## Homo sapiens TPH2 (Tryptophan 5-hydroxylase 2)

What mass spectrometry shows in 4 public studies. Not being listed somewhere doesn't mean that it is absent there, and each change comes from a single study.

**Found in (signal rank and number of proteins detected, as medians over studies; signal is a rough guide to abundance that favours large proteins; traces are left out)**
- iPSC-derived dopaminergic neurons | rank 2400 of 8800 (1 study)
- substantia nigra | rank 2100 of 5200 (1 study)
- brainstem | rank 2600 of 4000 (1 study)
- hippocampus | rank 3500 of 5300 (1 study)